Title: KCNMA1 (Calcium-activated potassium channel subunit alpha-1), Homo sapiens [Q12791]

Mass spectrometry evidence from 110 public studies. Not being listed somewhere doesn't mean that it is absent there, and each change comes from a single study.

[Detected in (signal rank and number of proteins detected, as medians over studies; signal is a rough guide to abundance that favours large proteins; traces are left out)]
* BT40 cells	#380 of 4600 (1 study)
* soleus muscle	#1000 of 5800 (1 study)
* temporal cortex	#1400 of 4800 (2 studies, 1100 to 1600)
* meningioma	#910 of 2100 (1 study)
* CA1 region of hippocampus	#1500 of 5300 (1 study)
* prefrontal cortex	#2200 of 8500 (1 study)
* white matter	#2200 of 6900 (1 study)
* appendix	#1300 of 2000 (1 study)
* entorhinal cortex	#2000 of 4800 (1 study)
* HT-1080 cells	#2700 of 8500 (2 studies, 2500 to 2800)
* temporal lobe	#1800 of 3800 (1 study)
* perirhinal cortex	#2100 of 4900 (1 study)
* iPSC-derived astrocytes	#2600 of 6900 (2 studies, 1900 to 3200)
* proximal tubular epithelial cells	#2500 of 6400 (1 study)
* A-498 cells	#2700 of 7400 (1 study)
* Purkinje cells	#1900 of 3400 (1 study)
* COR-L24 cells	#3100 of 8500 (1 study)
* thoracic aorta	#2800 of 6800 (1 study)
* hippocampus	#2400 of 5000 (2 studies, 1600 to 3200)
* cerebral cortex	#2700 of 5500 (4 studies, 2200 to 3700)
* colon	#2500 of 4600 (2 studies, 1100 to 3900)
* D283 Med cells	#3600 of 9600 (1 study)
* kidney tubular epithelial cells	#3600 of 9200 (1 study)
* hTERT RPE-1 cells	#3300 of 7800 (2 studies, 2500 to 4100)
* 143B cells	#2500 of 4500 (1 study)
* colon submucosa/wall	#2100 of 3000 (1 study)
* TIG-3 cells	#3200 of 6700 (1 study)
* Hs 578T cells	#3000 of 5800 (1 study)
* glioma stem cells	#3300 of 7000 (1 study)
* U-87 MG cells	#3400 of 7400 (3 studies, 510 to 4300)
* articular chondrocytes	#3400 of 7200 (1 study)
* frontal cortex	#2900 of 5100 (2 studies, 1900 to 3900)
* ARPE-19 cells	#3700 of 8300 (1 study)
* osteoblasts	#3500 of 7100 (1 study)
* pancreatic islets	#3500 of 6900 (1 study)
* valve interstitial cells	#3700 of 7600 (1 study)
* synovial fibroblasts	#3300 of 6000 (1 study)
* brain	#3100 of 4900 (4 studies, 2100 to 3800)
* dentate gyrus	#3100 of 4900 (1 study)
* HFFF-TERT fibroblasts (Homo sapiens with human cytomegalovirus)	#3900 of 7300 (1 study)
* bladder cancer cell lines	#3200 of 4900 (1 study)
* mesenchymal stem cells	#4000 of 7500 (1 study)
* PC-3 cells	#3900 of 6900 (5 studies, 2500 to 4400)
* 1BR3-hTERT cells	#4000 of 7400 (1 study)
* LNCaP cells	#4100 of 7400 (2 studies, 4000 to 4200)
* UM-UC-3 cells	#3500 of 5200 (1 study)
* RC-K8 cells	#4300 of 7800 (1 study)
* gingival fibroblasts (Homo sapiens with Human alphaherpesvirus 1)	#3600 of 5200 (1 study)
* renal proximal tubular epithelial cells	#4400 of 7500 (1 study)
* bone marrow mesenchymal stromal cells	#3900 of 5800 (1 study)
* renal proximal tubular epithelial cells (Homo sapiens with BK polyomavirus)	#4500 of 7500 (1 study)
* IMR-90 cells	#4500 of 7500 (1 study)
* LX-2 cells	#4500 of 7300 (2 studies, 4400 to 4600)
* osteosarcoma cells	#4500 of 7100 (1 study)
* PANC-1 cells	#4800 of 7800 (3 studies, 2800 to 5400)
* 1321N1 cells	#5700 of 11000 (1 study)
* mesangial cells	#4500 of 6800 (1 study)
* SUM159PT cells	#4400 of 6400 (1 study)
* HFFF2 cells	#4500 of 6700 (1 study)
* pericytes	#4500 of 6500 (1 study)
* synovial membrane	#4800 of 7000 (1 study)
* fibroblasts	#5000 of 7600 (1 study)
* iPSC-derived macrophages	#5500 of 9100 (1 study)
* prostate cancer cells	#5700 of 9600 (1 study)
* BT-549 cells	#5100 of 7500 (1 study)
* foreskin fibroblasts	#5600 of 9000 (1 study)
* BLM cells	#5300 of 7700 (1 study)
* embryoid bodies	#6200 of 8900 (1 study)

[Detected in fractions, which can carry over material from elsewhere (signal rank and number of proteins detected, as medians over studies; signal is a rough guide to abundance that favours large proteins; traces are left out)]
* SiHa cells, cytoplasm	#340 of 2200 (1 study)
* A549 cells, late endosomes (Homo sapiens with Influenza A virus)	#960 of 7200 (1 study)
* EBV B lymphoblastoid cells, cell surface	#670 of 2700 (1 study)
* A549 cells, early endosomes (Homo sapiens with Influenza A virus)	#1200 of 7400 (1 study)
* RPE1 cells, chromatin	#960 of 4600 (1 study)
* fibroblasts, organelles (Homo sapiens with Murine respirovirus)	#1600 of 6700 (1 study)
* fibroblasts, organelles	#1700 of 6700 (1 study)

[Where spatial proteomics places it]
* plasma membrane	HFFF2 cells
* endoplasmic reticulum (UniProt gives cell membrane)	A549 cells

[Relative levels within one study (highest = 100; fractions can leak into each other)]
* thyroid cancer cells 100, kidney cancer cell lines 76, pleura cancer cell lines 73, central nervous system cancer cell lines 31, down to pancreas cancer cell lines 4
* BT-549 cells 100, SK-BR-3 cells 42, LCC2 cells 29, HCC1954 cells 25, down to HCC1187 cells 20
* HCC1419 cells 100, T47D cells 62, MDA-MB-157 cells 49, BT-20 cells 38, down to HCC38 cells 18
* MDA-MB-453 cells 100, BT-549 cells 70, SUM185PE cells 55, HCC1937 cells 27, down to HCC2157 cells 23
* foreskin fibroblasts 100, embryoid bodies 49, embryonic stem cells 32
* EBV B lymphoblastoid cells cell surface 100, SEM cells cell surface 29, RS4;11 cells cell surface 6, REH cells cell surface 3
* Kasumi-9 cells 100, NALM-16 cells 95, LC4-1 cells 88, P30-OHKUBO cells 88, down to BE-13 cells 11
* COR-L24 cells 100, TT cells 6
* RPE1 cells 100, U2OS cells 9, HEK293T cells 2, HCT116 cells 2

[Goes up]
* embryoid bodies differentiated from human hi12 iPSCs vs human hi12 induced pluripotent stem cells | embryoid bodies vs iPSCs | 1.7-fold (n=3)
* embryoid bodies differentiated from human HS980 embryonic stem cells vs human HS980 embryonic stem cells | embryoid body differentiation vs undifferentiated stem cells | 1.5-fold (n=3)
* human HEK cells with inducible His-tagged AFG3L2 | doxycycline-induced AFG3L2 E408Q vs uninduced (DMSO) | 2.5-fold (n=5)
* human HMC3 microglial cells | Torin2 (24 h) vs DMSO | 2.1-fold (n=3)
* human HT-1080 fibrosarcoma cells | miR-940 overexpression vs control pre-miR transfection | 1.6-fold (n=4)
* NP-40-insoluble fraction of human IMR90 lung fibroblasts | replicative senescent vs proliferative | 1.7-fold (n=4)
* NP-40-insoluble fraction of human IMR90 lung fibroblasts | replicative senescent vs proliferative, both ATP-supplemented | 1.5-fold (n=4)
* NP-40-soluble fraction of human IMR90 lung fibroblasts | replicative senescent vs proliferative | 1.6-fold (n=4)
* NP-40-soluble fraction of human IMR90 lung fibroblasts | replicative senescent vs proliferative, both ATP-supplemented | 1.9-fold (n=4)
* total lysate of human IMR90 lung fibroblasts | replicative senescent vs proliferative | 1.7-fold (n=4)
* proliferative early-passage human IMR90 lung fibroblasts | Inflachromene (5 days) vs untreated | 1.6-fold (n=3)
* human IMR90 lung fibroblasts | replicative senescence vs proliferative | 1.7-fold (n=4)
* human iPSC-derived cells carrying doxycycline-inducible NGN2, cultured feeder-free | day 14 of neuronal induction vs undifferentiated iPSCs | quantified only in Day 14 neurons (n=3)
* membrane proteins from human lung adenocarcinoma cell lines | CL1-5 cell line vs CL1-0 cell line | quantified only in CL1-5 (n=3)
* human pancreatic ductal adenocarcinoma cells | sotorasib (3 days) vs DMSO | 1.7-fold (n=3)
* human pancreatic ductal adenocarcinoma cells | sotorasib (5 days) vs DMSO | 1.7-fold (n=3)
* human PC3 prostate cancer cells vs human RWPE-1 benign prostate epithelial cells | PC3 prostate cancer cells vs benign RWPE-1 cells, both in MEM | quantified only in PC3 (n=3)

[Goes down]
* primary human brain astrocytes cultured from healthy cortical tissue | SARS-CoV-2 infection vs mock | 1.4-fold (n=3)
* extracellular vesicles isolated from the interstitium of human colon tissue | colon tumour vs non-tumour mucosa | 4.7-fold (n=10)
* cultured human cancer cells carrying mutant p53 R273H | p62 knockdown vs control shRNA | 2-fold (n=2)
* cultured human cancer cells carrying mutant p53 R273H | p53 and p62 double knockdown vs control shRNA | 1.9-fold (n=2)
* patient-derived GNS166 glioma stem cells cultured as adherent neural stem cell cultures | 5 µM FRB44 vs untreated | 2.2-fold (n=4)
* patient-derived GNS166 glioma stem cells cultured as adherent neural stem cell cultures | 5 µM FRB56 vs untreated | 2.5-fold (n=4)
* proliferative early-passage human IMR90 lung fibroblasts | DMAG-17 (3 days) vs untreated | 1.9-fold (n=3)
* human induced pluripotent stem cells 201B7 vs human dermal fibroblasts HDF1388 in culture | iPSC 201B7 vs parental dermal fibroblasts | 15-fold (n=3)
* human PC-3 prostate cancer cells | long-term zinc treatment vs untreated | quantified only in PC-3 control (n=3)
* human PSN1 pancreatic cancer cells | JNJ-64619178 plus indisulam (96 h) vs DMSO | 1.8-fold (n=8)
* human SH-SY5Y neuroblastoma cells | differentiation for 10 days vs undifferentiated, wild type | 3.9-fold (n=3)

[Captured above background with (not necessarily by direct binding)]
* anti-HA pull-downs from human glioblastoma cells | CD47 pull-down vs control vector | quantified only in CD47 full length (n=3)
* anti-His pull-downs from human HEK293T Flp-In T-REx cells after DSP cross-linking and digitonin lysis | AFG3L2 E408Q-His pull-down vs cells without His-tagged bait | 4.9-fold (n=4)

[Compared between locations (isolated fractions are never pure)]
* extracellular vesicles isolated by density gradient from postmortem brain tissue of individuals with Alzheimer's disease | density fraction 8 vs fraction 1 | 2.7-fold lower (n=5)
* cortical brain tissue of healthy adult humans | isolated cerebral vessels vs bulk cortical tissue | 4.6-fold lower (n=4)
* Homo sapiens | foreskin fibroblasts vs HS980 embryonic stem cells | 3-fold higher (n=3)
* Homo sapiens foreskin fibroblasts | nuclear vs cytoplasmic fraction, mock-infected | 2-fold higher (n=3)
* Homo sapiens | HLE cells vs PH5CH hepatocytes | 8.4-fold higher (n=3)
* Homo sapiens cell surface | RS4;11 B-ALL cells vs EBV B lymphoblastoid cells | 14-fold lower (n=3)
* Homo sapiens trophectoderm stem cells | extracellular vesicles vs whole cell lysate | quantified only in EVs (n=6)

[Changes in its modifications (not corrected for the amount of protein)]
* S736 phosphorylation (H0Y5Z6): human RPE-1 retinal pigment epithelial cells | DYRK1A(WT)-SFB overexpression vs parental | 1.9-fold higher (n=4)
* S736 phosphorylation (H0Y5Z6): human RPE-1 retinal pigment epithelial cells | kinase-dead DYRK1A(K188R)-SFB vs wild-type DYRK1A-SFB overexpression | 1.7-fold lower (n=4)
* S782 phosphorylation (Q12791): human RPE-1 retinal pigment epithelial cells | kinase-dead DYRK1A(K188R)-SFB vs wild-type DYRK1A-SFB overexpression | 1.5-fold lower (n=4)
* S978 phosphorylation (Q12791): human BT-474 cells | 10% serum (10 min) vs untreated | 14-fold higher (n=4)
* S982 phosphorylation (Q12791): human U251 glioblastoma cells | 10 µM ALGERNON (72 h) vs untreated | 1.5-fold higher (n=4)